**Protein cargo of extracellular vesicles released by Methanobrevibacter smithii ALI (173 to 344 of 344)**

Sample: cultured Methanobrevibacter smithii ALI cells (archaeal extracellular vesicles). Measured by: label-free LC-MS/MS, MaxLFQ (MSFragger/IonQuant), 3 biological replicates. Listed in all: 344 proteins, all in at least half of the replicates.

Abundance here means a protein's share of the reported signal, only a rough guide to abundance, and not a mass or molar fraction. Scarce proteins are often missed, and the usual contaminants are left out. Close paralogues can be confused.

rank	id	protein name	share (ppm)	found in
173	BK798_08295	Acetolactate synthase small subunit	970	3/3
174	GUT_GENOME065556_01570	hypothetical protein	970	2/3
175	BK798_03395	homoserine dehydrogenase	960	3/3
176	GUT_GENOME236978_00046	5,10-methylenetetrahydromethanopterin reductase	960	3/3
177	Msm_1535	Predicted dTDP-D-glucose 4,6-dehydratase	950	3/3
178	BK798_04440	Xanthine permease	940	3/3
179	glmS	Glutamine--fructose-6-phosphate aminotransferase [isomerizing]	940	3/3
180	rpl13	Large ribosomal subunit protein uL13	930	3/3
181	rpl15	Large ribosomal subunit protein uL15	920	2/3
182	GUT_GENOME160484_01191	hypothetical protein	910	3/3
183	GUT_GENOME010455_00919	Dolichyl-phosphooligosaccharide-protein glycotransferase	910	3/3
184	cysS	Cysteine--tRNA ligase	890	3/3
185	Msm_1063	Energy-converting hydrogenase B, subunit N, EhbN	880	3/3
186	BK798_07310	AsnC family transcriptional regulator	880	3/3
187	GUT_GENOME103466_01019	hypothetical protein	870	3/3
188	GUT_GENOME002944_00946	Adenylate kinase	870	2/3
189	BK798_01790	D-3-phosphoglycerate dehydrogenase	860	3/3
190	BK798_03645	DUF1890 domain-containing protein	850	3/3
191	Msm_1302	DUF2264 domain-containing protein	850	3/3
192	BK798_05620	LemA family protein	850	3/3
193	atwA	Methyl coenzyme M reductase system, component A2	840	3/3
194	top6B	Type 2 DNA topoisomerase 6 subunit B	830	3/3
195	psmA	Proteasome subunit alpha	830	3/3
196	METSMIF1_03490	DNA helicase	810	2/3
197	BK798_07435	DUF366 domain-containing protein	810	2/3
198	cofH	5-amino-6-(D-ribitylamino)uracil--L-tyrosine 4-hydroxyphenyl transferase	800	2/3
199	GUT_GENOME052135_00307	ATP-dependent helicase/deoxyribonuclease subunit B	800	2/3
200	BK798_01005	Aspartate aminotransferase	800	3/3
201	METSMIALI_00538	Aminotransferase, class V	790	2/3
202	BK798_06105	Thermosome subunit	780	3/3
203	GUT_GENOME052135_00212	hypothetical protein	760	2/3
204	GUT_GENOME283261_00878	hypothetical protein	760	3/3
205	GUT_GENOME190363_00186	hypothetical protein	750	2/3
206	Msm_0988	Phosphoenolpyruvate synthase	740	2/3
207	GUT_GENOME001950_01117	hypothetical protein	740	3/3
208	Msm_1489	Formylmethanofuran dehydrogenase subunit E, metal-binding	730	3/3
209	truD	Probable tRNA pseudouridine synthase D	730	2/3
210	Msm_0281	Putative adhesin-like protein	730	2/3
211	nadX	L-aspartate dehydrogenase	730	3/3
212	GUT_GENOME160586_00551	Indolepyruvate oxidoreductase subunit IorA	720	3/3
213	rrp4	Exosome complex component Rrp4	720	3/3
214	BK798_05250	Transcriptional regulator	720	2/3
215	pyrB	Aspartate carbamoyltransferase catalytic subunit	720	3/3
216	pyrH	Uridylate kinase	700	2/3
217	BK798_05655	DUF106 domain-containing protein	700	3/3
218	GUT_GENOME041778_00084	hypothetical protein	700	3/3
219	uppS	Tritrans,polycis-undecaprenyl-diphosphate synthase (geranylgeranyl-diphosphate specific)	700	3/3
220	BK798_04005	Glutamate synthase	700	2/3
221	dnaK	Chaperone protein DnaK	690	3/3
222	mre11	DNA double-strand break repair protein Mre11	690	2/3
223	rpo1N	DNA-directed RNA polymerase subunit Rpo1N	680	2/3
224	Msm_0214	Threonine synthase	680	2/3
225	GUT_GENOME061699_01535	hypothetical protein	670	3/3
226	GUT_GENOME159774_01192	3D-(3,5/4)-trihydroxycyclohexane-1,2-dione hydrolase	670	3/3
227	GUT_GENOME103408_00131	DNA-binding protein MutS2	670	3/3
228	tbp	TATA-box-binding protein	670	2/3
229	rpo1C	DNA-directed RNA polymerase subunit Rpo1C	660	3/3
230	GUT_GENOME198687_01737	hypothetical protein	660	2/3
231	BK798_05745	Protein translation factor SUI1 homolog	660	2/3
232	GUT_GENOME186805_01276	Glutamate--tRNA ligase	660	3/3
233	comA	Phosphosulfolactate synthase	660	2/3
234	GUT_GENOME188682_01344	hypothetical protein	650	2/3
235	BK798_05385	acetate--CoA ligase (ADP-forming)	650	2/3
236	thiC	Phosphomethylpyrimidine synthase	650	2/3
237	GUT_GENOME197537_00891	Translation initiation factor 2 subunit alpha	640	2/3
238	BN522_00028	Minor teichoic acid biosynthesis protein GgaB	640	3/3
239	BK798_04450	Thymidylate synthase	640	3/3
240	BK798_02905	CR-type domain-containing protein	630	2/3
241	guaB	Inosine-5'-monophosphate dehydrogenase	630	2/3
242	Msm_0050	Predicted metal-binding protein	630	3/3
243	ndk	Nucleoside diphosphate kinase	620	2/3
244	GUT_GENOME134705_01572	hypothetical protein	620	2/3
245	GUT_GENOME005651_00162	Type 2 DNA topoisomerase 6 subunit A	620	3/3
246	GUT_GENOME086148_00401	Ribosome-binding ATPase YchF	620	3/3
247	BK798_07925	Adenylosuccinate lyase	610	3/3
248	ilvC	Ketol-acid reductoisomerase (NADP(+))	600	3/3
249	GUT_GENOME196478_00847	Putative branched-chain-amino-acid aminotransferase	600	2/3
250	Msm_0846	Uncharacterized Zn-finger protein	600	2/3
251	GUT_GENOME163126_00086	Aspartyl/glutamyl-tRNA(Asn/Gln) amidotransferase subunit B	600	3/3
252	GUT_GENOME212521_01016	Chaperone protein DnaJ	590	2/3
253	GUT_GENOME129791_00449	FeMo cofactor biosynthesis protein NifB	580	2/3
254	Msm_0393	Fumarate reductase, iron-sulfur protein	570	3/3
255	METSMIF1_02494	Nitroreductase family protein	560	2/3
256	pheT	Phenylalanine--tRNA ligase beta subunit	560	2/3
257	GUT_GENOME094216_01549	hypothetical protein	550	2/3
258	GUT_GENOME160708_00942	DNA topoisomerase 1	550	3/3
259	GUT_GENOME041810_01024	50S ribosomal protein L2	540	3/3
260	GUT_GENOME148248_01072	hypothetical protein	540	2/3
261	BK798_00355	Formylmethanofuran dehydrogenase	530	2/3
262	GUT_GENOME062449_01250	Amidophosphoribosyltransferase	530	2/3
263	sucC	Succinate--CoA ligase	530	3/3
264	Msm_0333	2-oxoisovalerate ferredoxin oxidoreductase, beta subunit	520	2/3
265	Msm_1286	3-octaprenyl-4-hydroxybenzoate carboxy-lyase, UbiD	520	2/3
266	pyrG	CTP synthase	520	2/3
267	thiI	Probable tRNA sulfurtransferase	520	3/3
268	GUT_GENOME211208_00513	30S ribosomal protein S9	520	2/3
269	GUT_GENOME161291_01080	ORC1-type DNA replication protein 2	510	3/3
270	BK798_00975	Adhesin	500	2/3
271	METSMIALI_00321	Polymorphic outer membrane protein repeat (3 repeats)	490	2/3
272	GUT_GENOME160484_00678	hypothetical protein	490	2/3
273	GUT_GENOME048728_00020	hypothetical protein	490	2/3
274	purA	Adenylosuccinate synthetase	470	2/3
275	lysS	Lysine--tRNA ligase	470	2/3
276	BK798_02515	NADH-quinone oxidoreductase subunit D domain-containing protein	460	3/3
277	GUT_GENOME172482_00990	V-type proton ATPase subunit E	460	2/3
278	rrp42	Exosome complex component Rrp42	450	2/3
279	glyA	Serine hydroxymethyltransferase	450	2/3
280	aroC	Chorismate synthase	440	2/3
281	GUT_GENOME161287_00352	Ribonuclease J	440	2/3
282	tgtA	tRNA-guanine(15) transglycosylase	440	3/3
283	BK798_03060	Phosphodiesterase	430	2/3
284	BK798_01195	5,10-methenyltetrahydromethanopterin hydrogenase cofactor biosynthesis protein HmdC	430	2/3
285	BK798_02425	Acetyl-CoA synthetase	420	2/3
286	BK798_05885	Ferredoxin	420	2/3
287	BK798_00845	ATPase	410	2/3
288	GUT_GENOME064289_00196	hypothetical protein	400	2/3
289	GUT_GENOME193229_00538	50S ribosomal protein L19e	400	2/3
290	rpl6	Large ribosomal subunit protein uL6	400	2/3
291	BK798_02160	Zc3h12a-like ribonuclease	400	2/3
292	BK798_08555	Potassium channel protein	400	2/3
293	mat	S-adenosylmethionine synthase	390	2/3
294	GUT_GENOME252780_01763	hypothetical protein	390	2/3
295	GUT_GENOME159990_00964	hypothetical protein	390	2/3
296	BK798_07255	Methanogenesis marker 7 protein	390	2/3
297	GUT_GENOME088591_00505	hypothetical protein	390	2/3
298	GUT_GENOME283665_02325	(R)-citramalate synthase CimA	380	2/3
299	METSMIALI_00496	PQQ enzyme repeat protein	370	2/3
300	gatE	Glutamyl-tRNA(Gln) amidotransferase subunit E	370	2/3
301	GUT_GENOME103991_00663	2-isopropylmalate synthase	360	2/3
302	GUT_GENOME057915_00731	hypothetical protein	350	2/3
303	GUT_GENOME134692_01000	Glutamate--tRNA ligase	350	2/3
304	GUT_GENOME043902_01098	Phosphomethylpyrimidine synthase	340	2/3
305	BK798_06655	DNA-directed RNA polymerase subunit beta	340	2/3
306	BK798_07820	Proteasome assembly chaperone family protein	340	2/3
307	Msm_0813	UPF0288 protein Msm_0813	340	2/3
308	GUT_GENOME011061_01217	hypothetical protein	340	2/3
309	ftsZ	Cell division protein FtsZ	340	2/3
310	leuD	3-isopropylmalate dehydratase small subunit	340	2/3
311	aksA	Homoaconitate hydratase	330	2/3
312	BN522_00029	Methyltransferase FkbM family	320	2/3
313	Msm_0308	Formylmethanofuran:tetrahydromethanopterin formyltransferase, FtrC	320	2/3
314	mreB	Cell shape-determining protein MreB	310	2/3
315	carA	Carbamoyl-phosphate synthase small chain	310	2/3
316	Msm_0888	Glutamate dehydrogenase	310	2/3
317	GUT_GENOME065556_00691	hypothetical protein	300	2/3
318	Msm_0569	Phosphate transport system regulator-like protein, PhoU	300	2/3
319	rfcS	Replication factor C small subunit	300	2/3
320	BK798_04420	CRISPR system single-strand-specific deoxyribonuclease Cas10/Csm1 (subtype III-A)	290	2/3
321	GUT_GENOME161287_00612	hypothetical protein	290	2/3
322	hemL	Glutamate-1-semialdehyde 2,1-aminomutase	290	2/3
323	BK798_03500	Peptidase M42	280	2/3
324	GUT_GENOME172482_00534	hypothetical protein	270	2/3
325	BK798_03100	3-hydroxy-3-methylglutaryl coenzyme A reductase	270	2/3
326	BK798_06825	Inositol-3-phosphate synthase	270	2/3
327	BK798_05790	RNA-binding protein	260	2/3
328	BK798_02230	Archaeal glutamate synthase	260	2/3
329	GUT_GENOME161057_01058	hypothetical protein	260	2/3
330	aspS	Aspartate--tRNA(Asp/Asn) ligase	250	2/3
331	GUT_GENOME218743_00154	Serine--tRNA ligase	250	2/3
332	BK798_04355	site-specific DNA-methyltransferase (adenine-specific)	250	3/3
333	BK798_06290	Flavodoxin	240	2/3
334	dnaG	DNA primase DnaG	230	2/3
335	GUT_GENOME280155_01193	hypothetical protein	230	2/3
336	GUT_GENOME193632_01211	Ribosomal RNA large subunit methyltransferase E	220	2/3
337	METSMIF1_03542	Uncharacterized protein	200	2/3
338	GUT_GENOME197579_00756	Ribonuclease 3	190	2/3
339	prs	Ribose-phosphate pyrophosphokinase	180	2/3
340	purC	Phosphoribosylaminoimidazole-succinocarboxamide synthase	180	2/3
341	uvrA	UvrABC system protein A	140	2/3
342	GUT_GENOME160251_00946	hypothetical protein	140	2/3
343	GUT_GENOME052138_00899	ATP phosphoribosyltransferase	120	2/3
344	GUT_GENOME094686_00819	hypothetical protein	46	2/3